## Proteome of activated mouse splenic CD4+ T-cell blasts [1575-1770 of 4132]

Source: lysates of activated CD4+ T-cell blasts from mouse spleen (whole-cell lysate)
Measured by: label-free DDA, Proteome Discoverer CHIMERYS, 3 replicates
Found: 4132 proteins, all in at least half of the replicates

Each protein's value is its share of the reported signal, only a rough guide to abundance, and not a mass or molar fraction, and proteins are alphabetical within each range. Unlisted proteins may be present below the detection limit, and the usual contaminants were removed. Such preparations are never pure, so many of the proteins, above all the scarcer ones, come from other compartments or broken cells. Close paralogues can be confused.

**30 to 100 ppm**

| gene | accession | known location |
| --- | --- | --- |
| Aarsd1 | Q3THG9 | cytoplasm |
| Aatf | Q9JKX4 | nucleus and nucleolus |
| Adk | P55264 | nucleus and cytoplasm |
| Adnp | Q9Z103 | nucleus and chromosome |
| Adpgk | Q8VDL4 | secreted |
| Afg3l1 | Q920A7 | mitochondrion |
| Agfg1 | Q8K2K6 | nucleus and cytoplasmic vesicle |
| Ago2 | Q8CJG0 | cytoplasm and p-body |
| Agps | Q8C0I1 | peroxisome |
| Alcam | Q61490 | cell membrane and cell projection |
| Ankfy1 | Q810B6 | cytoplasm and endosome membrane |
| Apool | Q78IK4 | mitochondrion |
| Arhgap15 | Q811M1 | cytoplasm and membrane |
| Arhgap30 | Q640N3 | cytoplasmic vesicle |
| Armc8 | Q9DBR3 | nucleus and cytoplasm |
| Atad1 | Q9D5T0 | mitochondrion and peroxisome |
| Atp5mf | P56135 | mitochondrion |
| Atp6v1c1 | Q9Z1G3 | cytoplasmic vesicle and secretory vesicle |
| Bak1 | O08734 | mitochondrion |
| Banf1 | O54962 | nucleus and chromosome |
| Baz1a | O88379 | nucleus |
| Birc6 | O88738 | Golgi and endosome |
| Cand2 | Q6ZQ73 | nucleus |
| Cd69 | P37217 | cell membrane |
| Cdk11b | P24788 |  |
| Chd1 | P40201 | nucleus and cytoplasm |
| Chm | Q9QXG2 | cytoplasm and cytosol |
| Ckap2 | Q3V1H1 | cytoplasm and cytoskeleton |
| Clpx | Q9JHS4 | mitochondrion |
| Cops5 | O35864 | cytoplasm and cytosol |
| Cops7a | Q9CZ04 | cytoplasm and nucleus |
| Copz1 | P61924 | cytoplasm and Golgi |
| Crip1 | P63254 |  |
| Crkl | P47941 |  |
| Crlf3 | Q9Z2L7 | cytoplasm |
| Crnkl1 | P63154 | nucleus |
| Cstf3 | Q99LI7 | nucleus |
| Ctcf | Q61164 | nucleus and nucleoplasm |
| Ctss | O70370 | lysosome and secreted |
| Cul5 | Q9D5V5 | nucleus |
| Cwc22 | Q8C5N3 | nucleus |
| Cyc1 | Q9D0M3 | mitochondrion |
| Cytip | Q91VY6 | cytoplasm and early endosome |
| Dck | P43346 | nucleus |
| Dctn2 | Q99KJ8 | cytoplasm and cytoskeleton |
| Dctn3 | Q9Z0Y1 | cytoplasm and cytoskeleton |
| Ddx10 | Q80Y44 | cytoplasm and nucleus |
| Ddx52 | Q8K301 | nucleus and nucleolus |
| Echs1 | Q8BH95 | mitochondrion |
| Eci1 | P42125 | mitochondrion |
| Efr3a | Q8BG67 | cell membrane and cytoplasm |
| Eif2b4 | Q61749 | cytoplasm and cytosol |
| Exoc7 | O35250 | cytoplasm and cytosol |
| Fau | P62862 | nucleus and cytoplasm |
| Fip1l1 | Q9D824 | nucleus |
| Flnb | Q80X90 | cytoplasm and cell cortex |
| Gar1 | Q9CY66 | nucleus and nucleolus |
| Gatad2b | Q8VHR5 | nucleus and chromosome |
| Glyr1 | Q922P9 | nucleus and chromosome |
| Gtf2b | P62915 | nucleus and chromosome |
| H2bc26 | Q8CGP0 | nucleus and chromosome |
| Hacd3 | Q8K2C9 | endoplasmic reticulum |
| Ier3ip1 | Q9CR20 | endoplasmic reticulum |
| Ifi35 | Q9D8C4 | cytoplasm and nucleus |
| Ifitm3 | Q9CQW9 | cell membrane and late endosome membrane |
| Iigp1 | Q9QZ85 | cytoplasm and nucleus |
| Imp3 | Q921Y2 | nucleus and nucleolus |
| Imp4 | Q8VHZ7 | nucleus and nucleolus |
| Impa2 | Q91UZ5 | cytoplasm |
| Ipo4 | Q8VI75 | cytoplasm and nucleus |
| Ipo9 | Q91YE6 | cytoplasm and nucleus |
| Itga4 | Q00651 | membrane |
| Jaml | Q80UL9 | cell membrane and cell junction |
| Kbtbd2 | G3X9X1 |  |
| Kif2a | P28740 | cytoplasm and cytoskeleton |
| Kifc1 | Q9QWT9 | nucleus and cytoplasm |
| Lamp1 | P11438 | lysosome and endosome membrane |
| Limd2 | Q8BGB5 | cytoplasm and nucleus |
| Lmf1 | Q3U3R4 | endoplasmic reticulum |
| Lrch3 | Q8BVU0 | cytoplasm |
| Ly9 | Q01965 | membrane and cell membrane |
| Lypla1 | P97823 | cytoplasm and cell membrane |
| Mapk3 | Q63844 | cytoplasm and nucleus |
| Metap1 | Q8BP48 | cytoplasm |
| Mfge8 | P21956 | membrane and secreted |
| Mrpl19 | Q9D338 | mitochondrion |
| Mtarc2 | Q922Q1 | mitochondrion and peroxisome |
| Mtco1 | P00397 | mitochondrion |
| Mtmr12 | Q80TA6 | cytoplasm and sarcoplasmic reticulum |
| Naa10 | Q9QY36 | cytoplasm and nucleus |
| Naa25 | Q8BWZ3 | cytoplasm |
| Naxe | Q8K4Z3 | mitochondrion and secreted |
| Ncapd3 | Q6ZQK0 | nucleus |
| Ncln | Q8VCM8 | endoplasmic reticulum |
| Ndrg1 | Q62433 | cytoplasm and cytosol |
| Ndufa13 | Q9ERS2 | mitochondrion and nucleus |
| Ndufaf2 | Q59J78 | mitochondrion |
| Ndufb10 | Q9DCS9 | mitochondrion |
| Nmral1 | Q8K2T1 | cytoplasm and perinuclear region |
| Noc2l | Q9WV70 | nucleus and nucleoplasm |
| Noc3l | Q8VI84 | nucleus and nucleolus |
| Nol7 | Q9D7Z3 | nucleus and nucleolus |
| Nop14 | Q8R3N1 | nucleus and nucleolus |
| Nop16 | Q9CPT5 | nucleus and nucleolus |
| Nt5c3b | Q3UFY7 | cytoplasm |
| Nup50 | Q9JIH2 | nucleus and nuclear pore complex |
| Nup58 | Q8R332 | nucleus and nuclear pore complex |
| Nup85 | Q8R480 | nucleus and nuclear pore complex |
| Osbpl3 | Q9DBS9 | endoplasmic reticulum and cytoplasm |
| Ostc | Q78XF5 | endoplasmic reticulum and membrane |
| P10404 | P10404 | virion membrane and cell membrane |
| Pcyt2 | Q922E4 |  |
| Pelp1 | Q9DBD5 | nucleus and nucleolus |
| Pepd | Q11136 |  |
| Pfdn2 | O70591 | nucleus and cytoplasm |
| Phf5a | P83870 | nucleus |
| Phf6 | Q9D4J7 | nucleus and nucleolus |
| Pigt | Q8BXQ2 | endoplasmic reticulum |
| Pik3cd | O35904 | cytoplasm |
| Pitpnb | P53811 | Golgi and endoplasmic reticulum |
| Pkn1 | P70268 | cytoplasm and nucleus |
| Pmpca | Q9DC61 | mitochondrion |
| Pmpcb | Q9CXT8 | mitochondrion |
| Pnkp | Q9JLV6 | nucleus |
| Pno1 | Q9CPS7 | nucleus and nucleolus |
| Ppp1r8 | Q8R3G1 | nucleus |
| Ppp2r5a | Q6PD03 | cytoplasm and nucleus |
| Ppp2r5c | Q60996 | nucleus and chromosome |
| Ppp4c | P97470 | cytoplasm and nucleus |
| Ppp4r3a | Q6P2K6 | cytoplasm and cytoskeleton |
| Ppp6r1 | Q7TSI3 | cytoplasm |
| Prelid1 | Q8R107 | mitochondrion |
| Psmg2 | Q9EST4 | nucleus |
| Pstpip1 | P97814 | cytoplasm and perinuclear region |
| Pyhin1 | Q8BV49 | nucleus |
| Rab35 | Q6PHN9 | cell membrane and membrane |
| Rab8b | P61028 | cell membrane and cytoplasmic vesicle |
| Racgap1 | Q9WVM1 | nucleus and cytoplasm |
| Ranbp3 | Q9CT10 | cytoplasm and nucleus |
| Rap2c | Q8BU31 | cytoplasm and recycling endosome membrane |
| Rbm27 | Q5SFM8 | cytoplasm and nucleus |
| Rcl1 | Q9JJT0 | nucleus and nucleolus |
| Rdh11 | Q9QYF1 | endoplasmic reticulum |
| Reep5 | Q60870 | endoplasmic reticulum and sarcoplasmic reticulum membrane |
| Rela | Q04207 | nucleus and cytoplasm |
| Ripk3 | Q9QZL0 | cytoplasm and cytosol |
| Rnf213 | E9Q555 | cytoplasm and cytosol |
| Rock1 | P70335 | cytoplasm and cytoskeleton |
| Rpa3 | Q9CQ71 | nucleus |
| Rpp30 | O88796 | nucleus and nucleolus |
| Rrp7a | Q9D1C9 | nucleus and nucleolus |
| Rtn4 | Q99P72 | endoplasmic reticulum and cell membrane |
| S1pr4 | Q9Z0L1 | cell membrane |
| Scfd1 | Q8BRF7 | cytoplasm and endoplasmic reticulum |
| Sdad1 | Q80UZ2 | nucleus and nucleolus |
| Sdcbp2 | Q99JZ0 | cytoplasm and nucleus |
| Senp3 | Q9EP97 | nucleus and nucleolus |
| Sf3b4 | Q8QZY9 | nucleus |
| Sipa1 | P46062 | nucleus and cytoplasm |
| Smarcb1 | Q9Z0H3 | nucleus |
| Smarce1 | O54941 | nucleus |
| Snrpf | P62307 | cytoplasm and cytosol |
| Son | Q9QX47 | nucleus |
| Spr | Q64105 | cytoplasm |
| Ssu72 | Q9CY97 | nucleus and cytoplasm |
| Stoml2 | Q99JB2 | cell membrane and mitochondrion |
| Stxbp2 | Q64324 |  |
| Sufu | Q9Z0P7 | cytoplasm and nucleus |
| Tbl1xr1 | Q8BHJ5 | nucleus |
| Tbrg4 | Q91YM4 | mitochondrion |
| Timm44 | O35857 | mitochondrion |
| Tm9sf3 | Q9ET30 | membrane |
| Tmem134 | Q8R0J4 | membrane and cytoplasm |
| Tnfaip8l2 | Q9D8Y7 | cytoplasm and nucleus |
| Tnpo3 | Q6P2B1 | nucleus and cytoplasm |
| Triobp | Q99KW3 | nucleus and cytoplasm |
| Trip12 | G5E870 | nucleus and nucleoplasm |
| Trmt2a | Q8BNV1 | cytoplasm and cytosol |
| Ttc7b | E9Q6P5 | cytoplasm and cytosol |
| Tubg1 | P83887 | cytoplasm and cytoskeleton |
| Txlna | Q6PAM1 |  |
| Tyk2 | Q9R117 |  |
| Ube2c | Q9D1C1 |  |
| Ube2m | P61082 |  |
| Unc45a | Q99KD5 | cytoplasm and perinuclear region |
| Urod | P70697 | cytoplasm and cytosol |
| Usp4 | P35123 | cytoplasm and nucleus |
| Utp20 | Q5XG71 | nucleus and nucleolus |
| Wdhd1 | P59328 | nucleus and nucleoplasm |
| Wdr77 | Q99J09 | nucleus and cytoplasm |
| Wnk1 | P83741 | cytoplasm and nucleus |
| Xpot | Q9CRT8 | nucleus and cytoplasm |
| Xrcc5 | P27641 | nucleus and nucleolus |
| Xrn1 | P97789 | cytoplasm |
| Yme1l1 | O88967 | mitochondrion |
| Zmpste24 | Q80W54 | endoplasmic reticulum and nucleus |